**Homo sapiens PNLIP, Pancreatic triacylglycerol lipase**

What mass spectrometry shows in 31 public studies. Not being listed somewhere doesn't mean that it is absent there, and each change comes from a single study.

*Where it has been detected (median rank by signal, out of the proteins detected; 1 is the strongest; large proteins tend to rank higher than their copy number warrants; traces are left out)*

exocrine pancreas parenchyma | #5 of 2500 (1 study)
exocrine pancreas | #14 of 5800 (2 studies, 1 to 28)
pancreas | #34 of 2600 (7 studies, 1 to 250)
pancreatic islets | #48 of 4100 (4 studies, 8 to 410)
gut microbiome (microbial community with Homo sapiens) | #25 of 790 (1 study)
municipal wastewater influent (microbial community with Homo sapiens) | #100 of 9000 (1 study)
pancreatic tumor | #130 of 8200 (2 studies, 61 to 200)
pancreatic stroma | #110 of 2000 (1 study)
feces (microbial community with Homo sapiens) | #60 of 500 (4 studies, 23 to 70)
stool microbiome (microbial community with Homo sapiens) | #76 of 720 (1 study)
feces | #73 of 610 (1 study)
stool | #99 of 370 (1 study)
surgical drain fluid | #730 of 1700 (1 study)
bile duct | #1600 of 4600 (1 study)
visceral adipose tissue | #1300 of 2500 (1 study)
esophagus | #2500 of 6000 (1 study)
myoblasts (Homo sapiens with Zika virus) | #1900 of 3300 (1 study)
pancreatic neuroendocrine neoplasm | #3900 of 7000 (1 study)

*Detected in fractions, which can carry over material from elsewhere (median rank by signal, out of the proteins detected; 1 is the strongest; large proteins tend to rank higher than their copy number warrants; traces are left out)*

feces, insoluble pellet (microbial community with Homo sapiens) | #6 of 67 (1 study)

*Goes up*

postoperative leakage vs no leakage, day 1 after surgery — postoperative abdominal drain fluid from patients after pancreatic surgery — 23× (n=14)
postoperative leakage vs no leakage, day 3 after surgery — postoperative abdominal drain fluid from patients after pancreatic surgery — 9× (n=14)
CKD stage 3 vs healthy controls — urine of adult people — quantified only in CKD stage 3 (n=6)

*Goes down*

neoplastic parenchyma vs histologically healthy acinar parenchyma — microdissected parenchymal regions of pancreas from pancreatic ductal adenocarcinoma patients — 52× (n=9)
acinar cell carcinoma vs normal — formalin-fixed paraffin-embedded pancreas tissue from people — 110× (n=9)
pancreatoblastoma vs normal — formalin-fixed paraffin-embedded pancreas tissue from people — 12000× (n=9)
pancreatic ductal adenocarcinoma vs normal — formalin-fixed paraffin-embedded pancreas tissue from people — 2700× (n=9)
pancreatoblastoma vs acinar cell carcinoma — formalin-fixed paraffin-embedded pancreas tissue from people — 59× (n=10)

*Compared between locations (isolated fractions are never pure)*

islets vs exocrine tissue, non-pregnant — Homo sapiens — 8.6× lower (n=6)